Ercc5 (DNA excision repair protein ERCC-5), Mus musculus [P35689]

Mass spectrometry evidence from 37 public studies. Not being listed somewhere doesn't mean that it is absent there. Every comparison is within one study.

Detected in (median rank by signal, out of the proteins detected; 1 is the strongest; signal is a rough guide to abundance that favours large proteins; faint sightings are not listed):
* Hepa 1-6 cells — no. 2300 of 7800 (1 study)
* embryo head — no. 4000 of 7400 (1 study)
* Th17 cells — no. 3600 of 6000 (1 study)
* B16-F10 cells — no. 4200 of 7400 (1 study)
* microglia — no. 4300 of 7200 (2 studies, 4000 to 4700)
* MH22a cells — no. 4100 of 6300 (1 study)
* liver — no. 4400 of 6500 (3 studies, 3300 to 6900)
* CD8+ T cells — no. 4900 of 7900 (1 study)
* embryonic stem cells — no. 4600 of 7200 (2 studies, 4200 to 5000)
* muscle stem cells — no. 4600 of 6900 (1 study)
* mast cells — no. 4500 of 6600 (1 study)
* Th2 cells — no. 4800 of 7200 (1 study)
* forebrain — no. 4900 of 7600 (1 study)
* hepatoma cells — no. 5200 of 8600 (1 study)
* lung fibroblasts — no. 4800 of 7100 (1 study)
* NIH-3T3 cells — no. 4800 of 6800 (1 study)
* spinal cord macrophages — no. 5400 of 8400 (1 study)
* primary neurons — no. 5800 of 9200 (1 study)
* embryonic fibroblasts — no. 5300 of 7700 (3 studies, 3000 to 6100)
* somites — no. 5400 of 7800 (1 study)
* anterior presomitic mesoderm — no. 5400 of 7800 (1 study)
* glomeruli — no. 6300 of 9700 (1 study)
* cortical neurons — no. 6000 of 8600 (1 study)

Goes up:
* Usp30 knockout vs wild type, both restimulated with anti-CD3 for 4.5 h — in vitro activated cytotoxic T lymphocytes from mouse, maintained in IL-2 — 1.7× (n=4)
* CMTR1 conditional knockout (Emx1-Cre) vs wild type — hippocampus of 10-week-old male mice — 1.3× (n=4)

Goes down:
* CYLD-deficient vs wild-type, day 4 of reprogramming — mouse embryonic fibroblasts and early iPSC colonies during reprogramming with Yamanaka factors — 1.7× (n=3)
* 120 h vs 0 h — mouse embryonic stem cell-derived gastruloids — 1.5× (n=3)
* Slc6a6 (TauT) knockout vs wild type — Lin-negative leukemia stem cells sorted from spleens of leukemic mice — 1.6× (n=5)
* IgE, IL-4 and IL-33 vs untreated — cultured primary mouse mast cells — 1.8× (n=4)
* Pkp2 conditional knockout vs control — right ventricle of mice — 1.7× (n=5)
* zygotene vs leptotene spermatocytes — sorted male germ cells from mouse testis — 1.5× (n=3)

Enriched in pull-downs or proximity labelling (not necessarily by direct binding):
* MECP2 BioID pull-down vs luciferase BioID control — BioID streptavidin pull-downs from cultured mouse cortical neurons — 2.4× (n=3)
* biotin-labelled p300 proximity pull-down vs no-biotin control — streptavidin pull-downs from mouse embryonic stem cells expressing a p300 proximity-labelling fusion — quantified only in Plus biotin (n=6)
* biotin-labelled p300 proximity pull-down vs no-biotin control — streptavidin pull-downs from mouse gastruloids expressing a p300 proximity-labelling fusion — 17× (n=3)

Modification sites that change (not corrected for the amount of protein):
* S156 phosphorylation (P35689): 450 mOsm/l medium vs 350 mOsm/l control, both at 37 °C — quiescent primary lung fibroblasts from mice, grown to confluence in culture — 1.4× lower (n=2)
* S156 and/or S157 phosphorylation (P35689): ruxolitinib and EPO vs EPO alone, wild-type JAK2 — mouse Ba/F3 pro-B cells expressing JAK2 — 2.1× higher (n=4)
* S157 phosphorylation (P35689): 32 °C vs 37 °C, both in 350 mOsm/l medium — quiescent primary lung fibroblasts from mice, grown to confluence in culture — 1.3× higher (n=2)
* S341 phosphorylation (P35689): JAK2 V617F vs wild-type JAK2, both untreated — mouse Ba/F3 pro-B cells expressing JAK2 — 1.8× higher (n=4)
* S384 phosphorylation (P35689): HBSS starvation (1 h) vs fed DMEM, in ULK1-re-expressing cells — ULK1/ULK2 double knockout mouse embryonic fibroblasts — 1.7× higher (n=5)
* S404 phosphorylation (P35689): JAK2 V617F vs wild-type JAK2, both untreated — mouse Ba/F3 pro-B cells expressing JAK2 — quantified only in WT untreated (n=4)
* S510 phosphorylation (P35689): HBSS starvation (1 h) vs fed DMEM, in ULK1-re-expressing cells — ULK1/ULK2 double knockout mouse embryonic fibroblasts — 1.7× higher (n=5)
* S571 phosphorylation (P35689): EPO vs untreated, wild-type JAK2 — mouse Ba/F3 pro-B cells expressing JAK2 — 2.2× lower (n=4)
* S571 phosphorylation (P35689): ruxolitinib and EPO vs EPO alone, wild-type JAK2 — mouse Ba/F3 pro-B cells expressing JAK2 — 1.7× higher (n=4)
* S572 phosphorylation (P35689): EPO vs untreated, wild-type JAK2 — mouse Ba/F3 pro-B cells expressing JAK2 — 2.4× lower (n=4)
* S572 phosphorylation (P35689): ruxolitinib and EPO vs EPO alone, wild-type JAK2 — mouse Ba/F3 pro-B cells expressing JAK2 — 1.7× higher (n=4)
* T444 phosphorylation (P35689): HBSS starvation (1 h) vs fed DMEM, in ULK1-re-expressing cells — ULK1/ULK2 double knockout mouse embryonic fibroblasts — 2× higher (n=5)
* Y144 phosphorylation (P35689): 450 mOsm/l medium vs 350 mOsm/l control, both at 37 °C — quiescent primary lung fibroblasts from mice, grown to confluence in culture — 1.6× lower (n=2)